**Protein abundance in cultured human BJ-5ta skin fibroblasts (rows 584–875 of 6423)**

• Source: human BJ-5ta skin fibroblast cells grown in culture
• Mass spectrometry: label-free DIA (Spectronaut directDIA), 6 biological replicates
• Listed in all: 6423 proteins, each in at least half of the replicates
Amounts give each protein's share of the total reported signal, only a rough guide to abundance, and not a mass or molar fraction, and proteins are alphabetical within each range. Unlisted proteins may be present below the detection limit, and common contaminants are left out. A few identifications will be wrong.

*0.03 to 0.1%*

| gene name | description |
| --- | --- |
| GFPT1 | Glutamine--fructose-6-phosphate aminotransferase [isomerizing] 1 |
| GOT1 | Aspartate aminotransferase, cytoplasmic |
| MCM4 | DNA replication licensing factor MCM4 |
| PALM2AKAP2 | PALM2-AKAP2 fusion protein |

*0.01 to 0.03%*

| gene name | description |
| --- | --- |
| ABCF2 | ATP-binding cassette sub-family F member 2 |
| ACO1 | Cytoplasmic aconitate hydratase |
| ADAR | Double-stranded RNA-specific adenosine deaminase |
| AHNAK2 | Protein AHNAK2 |
| AHSA1 | Activator of 90 kDa heat shock protein ATPase homolog 1 |
| AIMP1 | Aminoacyl tRNA synthase complex-interacting multifunctional protein 1 |
| AKR1A1 | Aldo-keto reductase family 1 member A1 |
| ALDH18A1 | Delta-1-pyrroline-5-carboxylate synthase |
| ALDH7A1 | Alpha-aminoadipic semialdehyde dehydrogenase |
| ANP32B | Acidic leucine-rich nuclear phosphoprotein 32 family member B |
| ANXA4 | Annexin A4 |
| AP2A2 | AP-2 complex subunit alpha-2 |
| AP3B1 | AP-3 complex subunit beta-1 |
| APEX1 | DNA repair nuclease/redox regulator APEX1 |
| APPL2 | DCC-interacting protein 13-beta |
| ARHGAP1 | Rho GTPase-activating protein 1 |
| ARPC5 | Actin-related protein 2/3 complex subunit 5 |
| ASNS | Asparagine synthetase [glutamine-hydrolyzing] |
| ATAD3A | ATPase family AAA domain-containing protein 3A |
| ATP5F1C | ATP synthase F(1) complex subunit gamma, mitochondrial |
| ATP5PO | ATP synthase peripheral stalk subunit OSCP, mitochondrial |
| ATP6V1A | V-type proton ATPase catalytic subunit A |
| ATP6V1B2 | V-type proton ATPase subunit B, brain isoform |
| ATXN2L | Ataxin-2-like protein |
| BAG3 | BAG family molecular chaperone regulator 3 |
| BASP1 | Brain acid soluble protein 1 |
| BSG | Basigin |
| BUB3 | Mitotic checkpoint protein BUB3 |
| CACYBP | Calcyclin-binding protein |
| CAMK2D | Calcium/calmodulin-dependent protein kinase type II subunit delta |
| CAP2 | Adenylyl cyclase-associated protein 2 |
| CARS1 | Cysteine--tRNA ligase, cytoplasmic |
| CCAR2 | Cell cycle and apoptosis regulator protein 2 |
| CD109 | CD109 antigen |
| CDC42 | Cell division control protein 42 homolog |
| CDV3 | Protein CDV3 homolog |
| CFL2 | Cofilin-2 |
| CLTB | Clathrin light chain B |
| CMPK1 | UMP-CMP kinase |
| CNBP | CCHC-type zinc finger nucleic acid binding protein |
| CNDP2 | Cytosolic non-specific dipeptidase |
| COMT | Catechol O-methyltransferase |
| COPE | Coatomer subunit epsilon |
| CORO1B | Coronin-1B |
| COX5A | Cytochrome c oxidase subunit 5A, mitochondrial |
| CPNE3 | Copine-3 |
| CS | Citrate synthase, mitochondrial |
| CSRP1 | Cysteine and glycine-rich protein 1 |
| CSTB | Cystatin-B |
| CTNNB1 | Catenin beta-1 |
| CTNND1 | Catenin delta-1 |
| CTSC | Dipeptidyl peptidase 1 |
| CUL4B | Cullin-4B |
| CYB5R3 | NADH-cytochrome b5 reductase 3 |
| CYCS | Cytochrome c |
| CYFIP1 | Cytoplasmic FMR1-interacting protein 1 |
| DBNL | Drebrin-like protein |
| DDX6 | Probable ATP-dependent RNA helicase DDX6 |
| DEK | Protein DEK |
| DLD | Dihydrolipoyl dehydrogenase, mitochondrial |
| DNAJC13 | DnaJ homolog subfamily C member 13 |
| DNM1L | Dynamin-1-like protein |
| DNM2 | Dynamin-2 |
| DPP3 | Dipeptidyl peptidase 3 |
| DYNC1I2 | Cytoplasmic dynein 1 intermediate chain 2 |
| DYNLL1 | Dynein light chain 1, cytoplasmic |
| EGFR | Epidermal growth factor receptor |
| EIF2S2 | Eukaryotic translation initiation factor 2 subunit 2 |
| EIF3D | Eukaryotic translation initiation factor 3 subunit D |
| EIF3G | Eukaryotic translation initiation factor 3 subunit G |
| EIF3H | Eukaryotic translation initiation factor 3 subunit H |
| EIF4A3 | Eukaryotic initiation factor 4A-III |
| EIF5 | Eukaryotic translation initiation factor 5 |
| EIF5B | Eukaryotic translation initiation factor 5B |
| EIF6 | Eukaryotic translation initiation factor 6 |
| ENSP00000339889.5 |  |
| ENSP00000359001.4 |  |
| ENSP00000365220.3 |  |
| ENSP00000388724.2 |  |
| ENSP00000389906.1 |  |
| ENSP00000416534.2 |  |
| ENSP00000418659.1 |  |
| ENSP00000474349.1 |  |
| ENSP00000489840.1 |  |
| EPB41L2 | Band 4.1-like protein 2 |
| ERH | Enhancer of rudimentary homolog |
| ERP29 | Endoplasmic reticulum resident protein 29 |
| ERP44 | Endoplasmic reticulum resident protein 44 |
| ETF1 | Eukaryotic peptide chain release factor subunit 1 |
| ETFA | Electron transfer flavoprotein subunit alpha, mitochondrial |
| ETFB | Electron transfer flavoprotein subunit beta |
| ETHE1 | Persulfide dioxygenase ETHE1, mitochondrial |
| EWSR1 | RNA-binding protein EWS |
| FAM114A1 | Protein NOXP20 |
| FAM120A | Constitutive coactivator of PPAR-gamma-like protein 1 |
| FARSA | Phenylalanine--tRNA ligase alpha subunit |
| FBL | rRNA 2'-O-methyltransferase fibrillarin |
| FKBP9 | Peptidyl-prolyl cis-trans isomerase FKBP9 |
| FUBP3 | Far upstream element-binding protein 3 |
| FUS | RNA-binding protein FUS |
| G3BP2 | Ras GTPase-activating protein-binding protein 2 |
| GBF1 | Golgi-specific brefeldin A-resistance guanine nucleotide exchange factor 1 |
| GDI1 | Rab GDP dissociation inhibitor alpha |
| GET3 | ATPase GET3 |
| GLO1 | Lactoylglutathione lyase |
| GMPS | GMP synthase [glutamine-hydrolyzing] |
| GNAI2 | Guanine nucleotide-binding protein G(i) subunit alpha-2 |
| GOT2 | Aspartate aminotransferase, mitochondrial |
| GPD2 | Glycerol-3-phosphate dehydrogenase, mitochondrial |
| GSS | Glutathione synthetase |
| H1-4 | Histone H1.4 |
| HADHB | Trifunctional enzyme subunit beta, mitochondrial |
| HARS1 | Histidine--tRNA ligase, cytoplasmic |
| HDGF | Hepatoma-derived growth factor |
| HERC4 | Probable E3 ubiquitin-protein ligase HERC4 |
| HINT1 | Adenosine 5'-monophosphoramidase HINT1 |
| HMGB1 | High mobility group protein B1 |
| HNRNPDL | Heterogeneous nuclear ribonucleoprotein D-like |
| HNRNPH3 | Heterogeneous nuclear ribonucleoprotein H3 |
| HNRNPUL1 | Heterogeneous nuclear ribonucleoprotein U-like protein 1 |
| HP1BP3 | Heterochromatin protein 1-binding protein 3 |
| HPRT1 | Hypoxanthine-guanine phosphoribosyltransferase |
| HSD17B4 | Peroxisomal multifunctional enzyme type 2 |
| HSPG2 | Basement membrane-specific heparan sulfate proteoglycan core protein |
| HUWE1 | E3 ubiquitin-protein ligase HUWE1 |
| IDH1 | Isocitrate dehydrogenase [NADP] cytoplasmic |
| IDH2 | Isocitrate dehydrogenase [NADP], mitochondrial |
| IGF2BP3 | Insulin-like growth factor 2 mRNA-binding protein 3 |
| IGF2R | Cation-independent mannose-6-phosphate receptor |
| IKBIP | Inhibitor of nuclear factor kappa-B kinase-interacting protein |
| IMMT | MICOS complex subunit MIC60 |
| INF2 | Inverted formin-2 |
| IPO9 | Importin-9 |
| ITGA3 | Integrin alpha-3 |
| ITGA5 | Integrin alpha-5 |
| KANK2 | KN motif and ankyrin repeat domain-containing protein 2 |
| KARS1 | Lysine--tRNA ligase |
| KHDRBS1 | KH domain-containing, RNA-binding, signal transduction-associated protein 1 |
| KLC1 | Kinesin light chain 1 |
| KPNA2 | Importin subunit alpha-1 |
| KPNA6 | Importin subunit alpha-7 |
| KTN1 | Kinectin |
| LAMB1 | Laminin subunit beta-1 |
| LAMC1 | Laminin subunit gamma-1 |
| LAMP1 | Lysosome-associated membrane glycoprotein 1 |
| LARP1 | La-related protein 1 |
| LARS1 | Leucine--tRNA ligase, cytoplasmic |
| LGALS3 | Galectin-3 |
| LMAN1 | Protein ERGIC-53 |
| LPP | Lipoma-preferred partner |
| LRRC47 | Leucine-rich repeat-containing protein 47 |
| LUZP1 | Leucine zipper protein 1 |
| MACROH2A1 | Core histone macro-H2A.1 |
| MAPK1 | Mitogen-activated protein kinase 1 |
| MAPRE1 | Microtubule-associated protein RP/EB family member 1 |
| MARS1 | Methionine--tRNA ligase, cytoplasmic |
| MRC2 | C-type mannose receptor 2 |
| MTAP | S-methyl-5'-thioadenosine phosphorylase |
| MYBBP1A | Myb-binding protein 1A |
| MYDGF | Myeloid-derived growth factor |
| NAA15 | N-alpha-acetyltransferase 15, NatA auxiliary subunit |
| NAPA | Alpha-soluble NSF attachment protein |
| NASP | Nuclear autoantigenic sperm protein |
| NCKAP1 | Nck-associated protein 1 |
| NDUFS1 | NADH-ubiquinone oxidoreductase 75 kDa subunit, mitochondrial |
| NEK7 | Serine/threonine-protein kinase Nek7 |
| NOMO2 | BOS complex subunit NOMO2 |
| NSF | Vesicle-fusing ATPase |
| NT5E | 5'-nucleotidase |
| NUP214 | Nuclear pore complex protein Nup214 |
| NUP93 | Nuclear pore complex protein Nup93 |
| NUTF2 | Nuclear transport factor 2 |
| OAT | Ornithine aminotransferase, mitochondrial |
| OLA1 | Obg-like ATPase 1 |
| P3H1 | Prolyl 3-hydroxylase 1 |
| PAFAH1B2 | Platelet-activating factor acetylhydrolase IB subunit alpha2 |
| PALLD | Palladin |
| PCMT1 | Protein-L-isoaspartate(D-aspartate) O-methyltransferase |
| PEA15 | Astrocytic phosphoprotein PEA-15 |
| PFAS | Phosphoribosylformylglycinamidine synthase |
| PGM3 | Phosphoacetylglucosamine mutase |
| PITRM1 | Presequence protease, mitochondrial |
| PLOD1 | Procollagen-lysine,2-oxoglutarate 5-dioxygenase 1 |
| PLOD3 | Multifunctional procollagen lysine hydroxylase and glycosyltransferase LH3 |
| PNP | Purine nucleoside phosphorylase |
| PPA1 | Inorganic pyrophosphatase |
| PPP1R18 | Phostensin |
| PRDX3 | Thioredoxin-dependent peroxide reductase, mitochondrial |
| PRDX4 | Peroxiredoxin-4 |
| PRPS2 | Ribose-phosphate pyrophosphokinase 2 |
| PSAT1 | Phosphoserine aminotransferase |
| PSMA2 | Proteasome subunit alpha type-2 |
| PSMA4 | Proteasome subunit alpha type-4 |
| PSMB1 | Proteasome subunit beta type-1 |
| PSMB2 | Proteasome subunit beta type-2 |
| PSMB4 | Proteasome subunit beta type-4 |
| PSMB5 | Proteasome subunit beta type-5 |
| PSMB6 | Proteasome subunit beta type-6 |
| PSMD12 | 26S proteasome non-ATPase regulatory subunit 12 |
| PSMD4 | 26S proteasome non-ATPase regulatory subunit 4 |
| PSMD5 | 26S proteasome non-ATPase regulatory subunit 5 |
| PSMD6 | 26S proteasome non-ATPase regulatory subunit 6 |
| PSME3 | Proteasome activator complex subunit 3 |
| PTGR1 | Prostaglandin reductase 1 |
| PTMA | Prothymosin alpha |
| PUF60 | Poly(U)-binding-splicing factor PUF60 |
| RAB11B | Ras-related protein Rab-11B |
| RAB1A | Ras-related protein Rab-1A |
| RAB2A | Ras-related protein Rab-2A |
| RAB5C | Ras-related protein Rab-5C |
| RALY | RNA-binding protein Raly |
| RANBP2 | E3 SUMO-protein ligase RanBP2 |
| RAP1B | Ras-related protein Rap-1b |
| RAP1GDS1 | Rap1 GTPase-GDP dissociation stimulator 1 |
| RBM14 | RNA-binding protein 14 |
| RECQL | ATP-dependent DNA helicase Q1 |
| RNPEP | Aminopeptidase B |
| RPL22L1 | Ribosomal protein eL22-like |
| RPL38 | Large ribosomal subunit protein eL38 |
| RPN2 | Dolichyl-diphosphooligosaccharide--protein glycosyltransferase subunit 2 |
| RPS15 | Small ribosomal subunit protein uS19 |
| RPS27L | Ribosomal protein eS27-like |
| RSU1 | Ras suppressor protein 1 |
| RTRAF | RNA transcription, translation and transport factor protein |
| S100A13 | Protein S100-A13 |
| SAFB | Scaffold attachment factor B1 |
| SCP2 | Sterol carrier protein 2 |
| SCRN1 | Secernin-1 |
| SEC22B | Vesicle-trafficking protein SEC22b |
| SEC23IP | SEC23-interacting protein |
| SEC24C | Protein transport protein Sec24C |
| SEC24D | Protein transport protein Sec24D |
| SERPINB6 | Serpin B6 |
| SERPINE1 | Plasminogen activator inhibitor 1 |
| SF1 | Splicing factor 1 |
| SF3A3 | Splicing factor 3A subunit 3 |
| SH3BGRL | Adapter SH3BGRL |
| SH3GL1 | Endophilin-A2 |
| SKP1 | S-phase kinase-associated protein 1 |
| SLC1A5 | Neutral amino acid transporter B(0) |
| SLC25A5 | ADP/ATP translocase 2 |
| SMCHD1 | Structural maintenance of chromosomes flexible hinge domain-containing protein 1 |
| SNRNP70 | U1 small nuclear ribonucleoprotein 70 kDa |
| SNRPB | Small nuclear ribonucleoprotein-associated proteins B and B' |
| SNX3 | Sorting nexin-3 |
| SP100 | Nuclear autoantigen Sp-100 |
| SPATS2L | SPATS2-like protein |
| SRI | Sorcin |
| SRP14 | Signal recognition particle 14 kDa protein |
| SRP68 | Signal recognition particle subunit SRP68 |
| SRP72 | Signal recognition particle subunit SRP72 |
| SRP9 | Signal recognition particle 9 kDa protein |
| SRSF6 | Serine/arginine-rich splicing factor 6 |
| SRSF7 | Serine/arginine-rich splicing factor 7 |
| SRSF9 | Serine/arginine-rich splicing factor 9 |
| SSB | Lupus La protein |
| SSRP1 | FACT complex subunit SSRP1 |
| ST13 | Hsc70-interacting protein |
| SUB1 | Activated RNA polymerase II transcriptional coactivator p15 |
| SUGT1 | Protein SGT1 homolog |
| TBCA | Tubulin-specific chaperone A |
| TFG | Protein TFG |
| TGFB1I1 | Transforming growth factor beta-1-induced transcript 1 protein |
| THRAP3 | Thyroid hormone receptor-associated protein 3 |
| THY1 | Thy-1 membrane glycoprotein |
| TMOD3 | Tropomodulin-3 |
| TNKS1BP1 | 182 kDa tankyrase-1-binding protein |
| TOMM34 | Mitochondrial import receptor subunit TOM34 |
| TOP1 | DNA topoisomerase 1 |
| TRIOBP | TRIO and F-actin-binding protein |
| TWF2 | Twinfilin-2 |
| TXNDC17 | Thioredoxin domain-containing protein 17 |
| TXNL1 | Thioredoxin-like protein 1 |
| U2AF2 | Splicing factor U2AF 65 kDa subunit |
| UACA | Uveal autoantigen with coiled-coil domains and ankyrin repeats |
| UAP1 | UDP-N-acetylhexosamine pyrophosphorylase |
| UBA2 | SUMO-activating enzyme subunit 2 |
| UBA6 | Ubiquitin-like modifier-activating enzyme 6 |
| UBAP2L | Ubiquitin-associated protein 2-like |
| UBE2V1 | Ubiquitin-conjugating enzyme E2 variant 1 |
| UGGT1 | UDP-glucose:glycoprotein glucosyltransferase 1 |
| UQCRC1 | Cytochrome b-c1 complex subunit 1, mitochondrial |
| USO1 | General vesicular transport factor p115 |
| USP14 | Ubiquitin carboxyl-terminal hydrolase 14 |
| USP7 | Ubiquitin carboxyl-terminal hydrolase 7 |
| VAPA | Vesicle-associated membrane protein-associated protein A |
| WARS1 | Tryptophan--tRNA ligase, cytoplasmic |
| ZC3HAV1 | Zinc finger CCCH-type antiviral protein 1 |